## Protein content of raw municipal wastewater influent at the Utrecht treatment plant, Netherlands (rows 1–282 of 9035)

Raw sewage from a plant that serves the city of Utrecht, with short residence times in the sewer, was sampled on several winter days. Whole samples, solids and liquid together, were lysed and digested. Proteins were identified against a reference database focused by de novo peptide sequencing, so the list mixes human, microbial and food-derived proteins.

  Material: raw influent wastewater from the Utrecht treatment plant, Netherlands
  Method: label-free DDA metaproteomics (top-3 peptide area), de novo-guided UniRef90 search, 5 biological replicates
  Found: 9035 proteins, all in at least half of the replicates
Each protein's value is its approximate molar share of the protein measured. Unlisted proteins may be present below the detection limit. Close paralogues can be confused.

Chymotrypsin-like elastase family member 3A (CELA3A) from Homo sapiens: 5.3%; Chymotrypsin-C (UniRef90_UPI0002B7BDF7): 2.9%; Chymotrypsin-C (CTRC) from Homo sapiens: 2.9%; Uromodulin (UMOD) from Homo sapiens: 1.5%; Phospholipase A2 (PLA2G1B) from Homo sapiens: 1.5%; Ovalbumin (SERPINB14) from Gallus gallus: 1.4%; Albumin (ALB) from Homo sapiens: 1.3%; Prunin 1 Pru du 6 (Q43607) from Prunus dulcis: 1%; IGH@ protein (IGH@) from Homo sapiens: 0.89%; Ovomucoid (P01005) from Gallus gallus: 0.79%; Immunoglobulin J chain (JCHAIN) from Homo sapiens: 0.79%; Alpha-1-antitrypsin (SERPINA1) from Homo sapiens: 0.71%; Chymotrypsin-like elastase family member 2A (CELA2A) from Homo sapiens: 0.7%; Carboxypeptidase A1 (CPA1) from Homo sapiens: 0.67%.
Porin (RP29_14365) from Acidovorax temperans: 0.66%; Protein AMBP (AMBP) from Homo sapiens: 0.65%; Pancreatic secretory granule membrane major glycoprotein GP2 (GP2) from Homo sapiens: 0.63%; Pancreatic alpha-amylase (AMY2A) from Homo sapiens: 0.59%; Protein S100-A9 (S100A9) from Homo sapiens: 0.57%; Scavenger receptor cysteine-rich domain-containing protein DMBT1 (DMBT1) from Homo sapiens: 0.56%; UniRef90_UPI0001754203: 0.46%; Protein S100-A8 (S100A8) from Homo sapiens: 0.43%; CUB and zona pellucida-like domain-containing protein 1 (CUZD1) from Homo sapiens: 0.32%; Cadherin-related family member 2 (CDHR2) from Homo sapiens: 0.32%; Apolipoprotein D (APOD) from Homo sapiens: 0.28%; legumin (ALMOND_2B025268) from Prunus dulcis: 0.26%; Neutrophil defensin 1 (DEFA1) from Homo sapiens: 0.23%; Neutrophil defensin 3 (DEFA3) from Homo sapiens: 0.23%.
Colipase (CLPS) from Homo sapiens: 0.23%; ATP synthase subunit c (atpE) from Acinetobacter baumannii: 0.23%; ATP synthase subunit c (A0A145WK56): 0.23%; Uncharacterized protein (FAEPRAM212_01384) from Faecalibacterium prausnitzii: 0.22%; Zinc-alpha-2-glycoprotein (AZGP1) from Homo sapiens: 0.22%; Aminopeptidase N (ANPEP) from Homo sapiens: 0.21%; Large ribosomal subunit protein bL12 (A0A1Y3C980): 0.21%; Malate dehydrogenase (mdh) from Mycoavidus cysteinexigens: 0.2%; Lithostathine-1-alpha (REG1A) from Homo sapiens: 0.2%; 3-hydroxybutyryl-CoA dehydrogenase (hbd) from Faecalibacterium prausnitzii: 0.2%; Acetyl-CoA acetyltransferase (thlA) from Faecalibacterium prausnitzii: 0.19%; Submaxillary gland androgen-regulated protein 3B (SMR3B) from Homo sapiens: 0.19%; Calcium-activated chloride channel regulator 1 (CLCA1) from Homo sapiens: 0.18%; DUF4214 domain-containing protein (A0A1U9JQH6): 0.18%.
Alpha-1-antichymotrypsin (SERPINA3) from Homo sapiens: 0.17%; Prolactin-inducible protein (PIP) from Homo sapiens: 0.17%; Glutamate dehydrogenase (A0A7Y3E8Y4): 0.17%; Urease subunit beta (A0A9E0F0F2): 0.17%; Urease subunit alpha (A0A9E0AAS9): 0.17%; pyruvate phosphate dikinase (UniRef90_UPI0025DB3FE1): 0.17%; Zymogen granule membrane protein 16 (ZG16) from Homo sapiens: 0.16%; Flagellin (A7IZH1) from Lachnospiraceae bacterium: 0.16%; Actin cytoplasmic 1 (K4GFR7) from Callorhinchus milii: 0.15%; OmpA family protein (A0A5P0XE72): 0.15%; Meprin A subunit alpha (UniRef90_UPI002223EE2D): 0.15%; Meprin A subunit alpha (MEP1A) from Homo sapiens: 0.15%; Nucleoside diphosphate kinase (ndk) from Acinetobacter calcoaceticus: 0.15%; Apovitellenin-1 (APOV1) from Gallus gallus: 0.15%.
Apovitellenin-1 (P02659) from Gallus gallus: 0.15%; Major outer membrane lipoprotein Lpp (lpp) from Aeromonas media: 0.15%; OmpA family protein (A0A5C7VW33): 0.14%; TonB-dependent receptor (FMM05_17720) from Flavobacterium zepuense: 0.14%; hypothetical protein (UniRef90_UPI0025E099DB): 0.14%; hypothetical protein (UniRef90_UPI0026EA43EC): 0.14%; porin (UniRef90_UPI0018E82182): 0.13%; Maltose/maltodextrin-binding protein (malX) from Agathobacter rectalis: 0.13%; Alpha-1-acid glycoprotein (ogchi) from Gallus gallus: 0.12%; Orosomucoid 2 (ORM2) from Coturnix japonica: 0.12%; Orosomucoid 1 (ovoglycoprotein) (ORM1) from Gallus gallus: 0.12%; Kallikrein-1 (KLK1) from Homo sapiens: 0.12%; cDNA FLJ53859 highly similar to Kallikrein-1 (B7Z1F7) from Homo sapiens: 0.12%; Galectin-3-binding protein (LGALS3BP) from Homo sapiens: 0.12%.
Desulfoferrodoxin (PREVCOP_06229) from Segatella copri: 0.12%; Outer membrane fibronectin-binding protein (cadF) from Arcobacter acticola: 0.12%; Large ribosomal subunit protein uL14 (rplN) from Aliarcobacter butzleri: 0.12%; Large ribosomal subunit protein uL14 (rplN) from Arcobacter sp. AZ-2023: 0.12%; Large ribosomal subunit protein uL14 (G2HUQ6): 0.12%; Large ribosomal subunit protein uL14 (A0A4Q1AIR8): 0.12%; Large ribosomal subunit protein uL14 (rplN) from Poseidonibacter ostreae: 0.12%; Arachin Ahy-3 (LOC107491754) from Arachis duranensis: 0.12%; OmpA family protein (A0A9D9RS61): 0.12%; Large ribosomal subunit protein bL12 (A0A9D5LNP8): 0.11%; Large ribosomal subunit protein uL13 (rplM) from Acinetobacter baylyi: 0.11%; Uncharacterized protein (CGS58_03505) from Faecalibacterium prausnitzii: 0.11%; Cupin type-1 domain-containing protein (Ahy_B06g081590) from Arachis hypogaea: 0.11%; Prostaglandin-H2 D-isomerase (PTGDS) from Homo sapiens: 0.11%.
ABC transporter substrate-binding protein (A0A564T1Q8): 0.11%; Phosphoinositide-3-kinase-interacting protein 1 (PIK3IP1) from Homo sapiens: 0.11%; Pyruvate kinase (Sterm_1716) from Sebaldella termitidis: 0.11%; Neutral ceramidase (ASAH2) from Homo sapiens: 0.11%; Uncharacterized protein (GSF12_12555) from Faucicola osloensis: 0.11%; NADH peroxidase (rbr3B) from Faecalibacterium prausnitzii: 0.1%; Dipeptidyl peptidase 4 (DPP4) from Homo sapiens: 0.1%; Alpha-amylase 1A (AMY1A) from Homo sapiens: 0.1%; Alpha-amylase 1C (AMY1C) from Homo sapiens: 0.1%; Alpha-amylase 1B (AMY1B) from Homo sapiens: 0.1%; Intelectin-1 (ITLN1) from Homo sapiens: 0.1%; Small ribosomal subunit protein uS3 (rpsC) from Aliarcobacter cibarius: 0.099%; 30S ribosomal protein S3 (UniRef100_UPI00047CFC39): 0.099%; 30S ribosomal protein S3 (UniRef100_UPI0018DFEACE): 0.099%.
Small ribosomal subunit protein uS10 (rpsJ) from Acinetobacter baylyi: 0.096%; ABC transporter substrate-binding protein (R7IEK7): 0.095%; 50S ribosomal protein L18 (UniRef90_UPI0004752454): 0.095%; Cold shock protein signature (SAMN05216375_1502) from Trichococcus ilyis: 0.095%; Phaseolin, alpha-type (P07219) from Phaseolus vulgaris: 0.094%; YtxH domain-containing protein (DW026_06110) from Segatella copri: 0.094%; Porin (HHL15_20120) from Zoogloea dura: 0.093%; Glutamate dehydrogenase (F7D25_09340) from Segatella copri: 0.092%; Isocitrate lyase (N8VCB0): 0.091%; ABC transporter solute-binding protein (COPCOM_00673) from Coprococcus comes: 0.091%; Acetyl-CoA acetyltransferase (A0A349PVY4): 0.09%; phosphoenolpyruvate carboxykinase (ATP) (UniRef90_UPI0027E2B558): 0.089%; porin (UniRef90_UPI00260E3094): 0.088%; OmpA family protein (DW079_01410) from Segatella copri: 0.088%.
Alkyl hydroperoxide reductase C (A0A936QGQ7): 0.088%; Pancreatic triacylglycerol lipase (PNLIP) from Homo sapiens: 0.087%; Elongation factor Ts (tsf) from Arcobacter cloacae: 0.086%; Ectonucleotide pyrophosphatase/phosphodiesterase family member 7 (ENPP7) from Homo sapiens: 0.084%; Large ribosomal subunit protein uL24 (rplX) from Aliarcobacter thereius: 0.083%; Elongation factor G (fusA) from Arcobacter acticola: 0.083%; nucleoside-diphosphate kinase (UniRef90_UPI002ACB153D): 0.082%; NIF system FeS cluster assembly NifU N-terminal domain-containing protein (BN741_01715) from Leyella stercorea: 0.082%; alpha-S2-casein (UniRef90_UPI000F7D1214): 0.081%; Cupin type-1 domain-containing protein (LOC123123158) from Triticum aestivum: 0.08%; Small ribosomal subunit protein bS6 (rpsF) from Acinetobacter baumannii: 0.08%; 30S ribosomal protein S6 (UniRef90_UPI003015728E): 0.08%; Uncharacterized protein (C4N24_03125) from Faecalibacterium prausnitzii: 0.08%; SusC/RagA family TonB-linked outer membrane protein (C3729_08545) from Cloacibacterium normanense: 0.08%.
dihydroxy-acid dehydratase (UniRef90_UPI00033E08BA): 0.079%; OmpA family protein (UniRef90_UPI0009A55863): 0.079%; Acyl carrier protein (A0A257G017): 0.079%; Acyl carrier protein (acpP) from Comamonas testosteroni: 0.079%; Acyl carrier protein (acpP) from Hylemonella gracilis: 0.079%; Alpha-amylase 2B (AMY2B) from Homo sapiens: 0.077%; 4Fe-4S Mo/W bis-MGD-type domain-containing protein (RHIZ70_4356) from Ciceribacter selenitireducens: 0.076%; A0A7D5KAR9: 0.076%; Sec-dependent nitrous-oxide reductase (nosZ) from Flavobacterium soyangense: 0.075%; S-layer homology domain-containing protein (UniRef90_UPI000514590C): 0.075%; Electron transfer flavoprotein small subunit (etfB) from Faecalibacterium prausnitzii: 0.075%; Porin (DAI18_16470) from Microvirgula aerodenitrificans: 0.075%; MBG domain-containing protein (GT712_05165) from Blautia wexlerae: 0.075%; Cupin type-1 domain-containing protein (Ahy_B06g081740) from Arachis hypogaea: 0.075%.
Small ribosomal subunit protein uS7 (rpsG) from Acinetobacter baylyi: 0.074%; Prunin (B5LXD2) from Prunus dulcis: 0.074%; porin (UniRef90_UPI002590D1A9): 0.073%; F0F1 ATP synthase subunit alpha (UniRef90_UPI000829AE2A): 0.072%; isocitrate lyase (UniRef90_UPI002BDE105B): 0.072%; MotA/TolQ/ExbB proton channel family protein (F7D25_14685) from Segatella copri: 0.071%; Putative 11-S seed storage protein plant RmlC-like jelly roll fold protein (HannXRQ_Chr04g0112711) from Helianthus annuus: 0.071%; Cell adhesion molecule CEACAM5 (CEACAM5) from Homo sapiens: 0.071%; Multiple sugar-binding protein (msmE_1) from Faecalibacterium prausnitzii: 0.07%; acetyl-CoA hydrolase/transferase family protein (UniRef90_UPI000A43EB78): 0.07%; Porin domain-containing protein (ZRA01_04090) from Zoogloea ramigera: 0.07%; porin (UniRef90_UPI002B2483AD): 0.07%; porin (UniRef100_UPI002B2483AD): 0.07%; polyubiquitin-B (UniRef90_UPI001C3F7001): 0.069%.
polyubiquitin-C (UniRef90_UPI0004575DA6): 0.069%; Ubiquitin-ribosomal protein eL40 fusion protein (UBA52) from Homo sapiens: 0.069%; Polyubiquitin-B (UBB) from Homo sapiens: 0.069%; Ubiquitin-ribosomal protein eS31 fusion protein (RPS27A) from Homo sapiens: 0.069%; Polyubiquitin-C (UBC) from Homo sapiens: 0.069%; Polyubiquitin-like protein (K4FTX6) from Callorhinchus milii: 0.069%; Glutamate dehydrogenase (CJ668_03520) from Aliarcobacter cryaerophilus: 0.069%; NADP-specific glutamate dehydrogenase (UniRef100_UPI00082C97A1): 0.069%; NADP-specific glutamate dehydrogenase (UniRef100_UPI0021B4D9EA): 0.069%; NADP-specific glutamate dehydrogenase (UniRef100_UPI0021B560D2): 0.069%; NADP-specific glutamate dehydrogenase (UniRef100_UPI0011DFE3F0): 0.069%; NADP-specific glutamate dehydrogenase (UniRef100_UPI0021B50862): 0.069%; NADP-specific glutamate dehydrogenase (UniRef100_UPI000826DCC1): 0.069%; NADP-specific glutamate dehydrogenase (UniRef100_UPI001653FA8F): 0.069%.
NADP-specific glutamate dehydrogenase (UniRef100_UPI00112F5F86): 0.069%; Glutamate dehydrogenase (gdhA) from Arcobacter sp. AZ-2023: 0.069%; Glutamate dehydrogenase (CJ673_02165) from Aliarcobacter cryaerophilus: 0.069%; NADP-specific glutamate dehydrogenase (UniRef100_UPI0013DE4251): 0.069%; alkyl hydroperoxide reductase subunit C (UniRef90_UPI0027311FDC): 0.068%; ATP synthase subunit beta (atpD) from Acinetobacter baylyi: 0.068%; Ig-like domain-containing protein (A0A8V0XLK0) from Gallus gallus: 0.068%; chaperonin GroEL (UniRef100_UPI0003813AE7): 0.067%; Mucin-2 (MUC2) from Homo sapiens: 0.066%; Lysozyme C (LYZ) from Homo sapiens: 0.066%; major outer membrane lipoprotein (UniRef90_UPI0005A631D6): 0.066%; Xaa-Pro aminopeptidase 2 (XPNPEP2) from Homo sapiens: 0.065%; Alpha-1-acid glycoprotein 1 (ORM1) from Homo sapiens: 0.065%; 11S globulin subunit beta-like (LOC111467113) from Cucurbita maxima: 0.064%.
11S globulin seed storage protein 2-like (LOC108989296) from Juglans regia: 0.064%; Malate dehydrogenase (mdh) from Phocaeicola vulgatus: 0.064%; Malate dehydrogenase (A0A3E4KM20): 0.064%; malate dehydrogenase (UniRef100_UPI001C2B8E0A): 0.064%; malate dehydrogenase (UniRef100_UPI00216458CE): 0.064%; Aldose 1-epimerase (DW079_09355) from Segatella copri: 0.063%; Porin (J1777_09795) from Comamonas denitrificans: 0.063%; OmpA family protein (UniRef100_UPI0021B15BF9): 0.063%; OmpA family protein (RJG51_04730) from Arcobacter sp. AZ-2023: 0.063%; Large ribosomal subunit protein uL10 (FYJ72_09235) from Segatella copri: 0.062%; Alpha-amylase inhibitor 0.19 (P01085) from Triticum aestivum: 0.062%; glutamate dehydrogenase (A0A3D1X3L4): 0.061%; Large ribosomal subunit protein uL4 (rplD) from Acinetobacter baylyi: 0.061%; L-arabinose isomerase (A0A353E530): 0.061%.
Serpin B6 (SERPINB6) from Homo sapiens: 0.061%; DNA starvation/stationary phase protection protein (CJ670_09525) from Aliarcobacter cryaerophilus: 0.061%; SipW-cognate class signal peptide (A0A374NC26): 0.061%; Flagellin (A7IZH6) from Roseburia intestinalis: 0.061%; Head domain of trimeric autotransporter adhesin (SAMN05421733_101428) from Acinetobacter boissieri: 0.06%; Polyribonucleotide nucleotidyltransferase (pnp) from Candidatus Vallotiella hemipterorum: 0.059%; Small ribosomal subunit protein bS21 (rpsU) from Albidiferax ferrireducens: 0.059%; Small ribosomal subunit protein bS21 (A0A5C9CTR7): 0.059%; Small ribosomal subunit protein bS21 (rpsU) from Verminephrobacter eiseniae: 0.059%; Small ribosomal subunit protein uS9 (rpsI) from Acinetobacter proteolyticus: 0.059%; Rubredoxin (PREVCOP_04112) from Segatella copri: 0.058%; hypothetical protein (UniRef90_UPI0018AC139F): 0.057%; Serotransferrin (TF) from Homo sapiens: 0.056%; flagellin (UniRef90_UPI0018974E30): 0.056%.
Flagellar motor protein MotB (B0174_07520) from Arcobacter caeni: 0.056%; Large ribosomal subunit protein uL3 (B0174_00735) from Arcobacter caeni: 0.056%; 50S ribosomal protein L3 (rplC) from Arcobacter suis: 0.056%; Chaperone protein DnaK (dnaK) from Acinetobacter baylyi: 0.055%; WAP four-disulfide core domain protein 2 (WFDC2) from Homo sapiens: 0.055%; BOVINE ANTIBODY WITH ULTRALONG CDR H3 HEAVY CHAIN (UniRef90_UPI000C215CA2): 0.055%; Do family serine endopeptidase (UniRef90_UPI002AA6451D): 0.055%; OmpA family protein (A0A947MG32): 0.055%; Fibrinogen C-terminal domain-containing protein (MG293_001087) from Ovis ammon: 0.054%; Non-specific lipid-transfer protein 1 (LTP1) from Hordeum vulgare: 0.054%; OmpA-like domain-containing protein (CJ673_01800) from Aliarcobacter cryaerophilus: 0.054%; BIG2 domain-containing protein (M72_30591) from Roseburia faecis: 0.054%; 11S globulin subunit beta (P13744) from Cucurbita maxima: 0.054%; Troponin C, skeletal muscle (TNNC2) from Gallus gallus: 0.054%.
Troponin C skeletal muscle (TNNC2) from Phasianus colchicus: 0.054%; Chymotrypsinogen B2 (CTRB2) from Homo sapiens: 0.053%; Tol-Pal system peptidoglycan-associated lipoprotein (pal) from Arcobacter acticola: 0.053%; Major fimbrial subunit polypeptide MrfA (mrxA) from Xenorhabdus bovienii: 0.053%; Small ribosomal subunit protein bS18 (rpsR) from Phocaeicola vulgatus: 0.053%; Small ribosomal subunit protein bS18 (rpsR) from Bacteroides intestinalis: 0.053%; Small ribosomal subunit protein bS18 (rpsR) from Parabacteroides distasonis: 0.053%; Lactotransferrin (LTF) from Homo sapiens: 0.052%; methionine adenosyltransferase (UniRef100_UPI002AB7F179): 0.052%; 50S ribosomal protein L7/L12 (UniRef100_UPI00047CA024): 0.052%; 50S ribosomal protein L7/L12 (UniRef100_UPI000827CEE8): 0.052%; Large ribosomal subunit protein bL12 (rplL) from Aliarcobacter thereius: 0.052%; D-galactose/methyl-galactoside binding periplasmic protein MglB (A0A1C5P4F8): 0.052%; Maltose-binding periplasmic proteins/domains (ERS852580_02424) from Agathobacter rectalis: 0.052%.
RNA-binding protein (CJ673_03525) from Aliarcobacter cryaerophilus: 0.052%; Acyl carrier protein (acpP) from Zoogloea oleivorans: 0.051%; Glyceraldehyde-3-phosphate dehydrogenase (gapA) from Tannerella forsythia: 0.051%; Galectin-4 (LGALS4) from Homo sapiens: 0.051%; Flagellin (BS638_01470) from Clostridium tepidum: 0.051%; D-galactose/methyl-galactoside binding periplasmic protein MglB (A0A1C5Q4T1): 0.051%; 11S globulin seed storage protein Ana o 2.0101 (Q8GZP6) from Anacardium occidentale: 0.051%; Thrombospondin type 3 repeat-containing protein (A0A9E0AGE1): 0.051%; porin family protein (UniRef90_UPI001C2C7E02): 0.05%; Aconitate hydratase B (C1SCF055_LOCUS16937) from Cladocopium goreaui: 0.05%; Ovalbumin-related protein Y (SERPINB14B) from Gallus gallus: 0.05%; Cell adhesion molecule CEACAM7 (CEACAM7) from Homo sapiens: 0.049%; Small ribosomal subunit protein uS10 (G2HUP5): 0.049%; Small ribosomal subunit protein uS10 (rpsJ) from Arcobacter caeni: 0.049%.
Small ribosomal subunit protein uS10 (rpsJ) from Malaciobacter marinus: 0.049%; 30S ribosomal protein S10 (UniRef100_UPI000E0A9EA7): 0.049%; OmpA-like domain-containing protein (NP7_01450) from Faucicola osloensis: 0.048%; Enteropeptidase (TMPRSS15) from Homo sapiens: 0.048%; Fructose-1 6-bisphosphate aldolase class II (fba) from Faecalibacterium duncaniae: 0.048%; Elongation factor G (A0A7C3M0V3): 0.048%; Acetoacetyl-CoA reductase (phbB) from Zoogloea oleivorans: 0.047%; Extracellular solute-binding protein (A0A374G2T0): 0.047%; Major cold-shock protein (cspA) from Aeromonas salmonicida: 0.047%; uncharacterized protein LOC107319244 (UniRef90_UPI0013A5D49F): 0.047%; porin (UniRef90_UPI0026204688): 0.047%; molecular chaperone DnaK (UniRef90_UPI002FCADA92): 0.047%; Large ribosomal subunit protein uL13 (rplM) from Polaromonas naphthalenivorans: 0.047%; Putative general porin (SAMN05444586_104317) from Acinetobacter bohemicus: 0.047%.
ATP-dependent Clp protease ATP-binding subunit ClpC (clpC) from Ectopseudomonas oleovorans: 0.046%; Small ribosomal subunit protein uS11c (Tci_000495) from Tanacetum cinerariifolium: 0.046%; Meprin A subunit beta (MEP1B) from Homo sapiens: 0.046%; Meprin A subunit beta (UniRef90_UPI001AEC7280): 0.046%; Albumin (ALB) from Gallus gallus: 0.046%; Acyl carrier protein (acpP) from Bacteroides graminisolvens: 0.046%; Acyl carrier protein (KHY35_01485) from Bacteroides thetaiotaomicron: 0.046%; acyl carrier protein (UniRef100_UPI000969308E): 0.046%; acyl carrier protein (UniRef100_UPI0024B0C5A6): 0.046%; acyl carrier protein (UniRef100_UPI0013D6F4A2): 0.046%; Nitrous-oxide reductase (nosZ) from Thauera phenolivorans: 0.046%; 50S ribosomal protein L31 (EZ216_02500) from Ramlibacter humi: 0.046%; 50S ribosomal protein L31 (rpmE2) from Acidovorax temperans: 0.046%; 50S ribosomal protein L31 (A0A1B3PQG5): 0.046%.
50S ribosomal protein L31 (RAMLITH_03665) from Ramlibacter lithotrophicus: 0.046%; 50S ribosomal protein L31 (FN976_08260) from Caenimonas sedimenti: 0.046%.

Human pancreatic enzymes that pass into faeces dominate the top, led by chymotrypsin-like elastase 3A and chymotrypsin C, with phospholipase A2 also high. They are joined by urinary uromodulin, immunoglobulin components, and food proteins such as ovalbumin and almond storage globulins. Among the microbial entries are ATP synthase subunit c, 3-hydroxybutyryl-CoA dehydrogenase and urease subunits. High-ranking skin keratins may partly reflect handling, and many microbial identifications resolve only to genus or family level.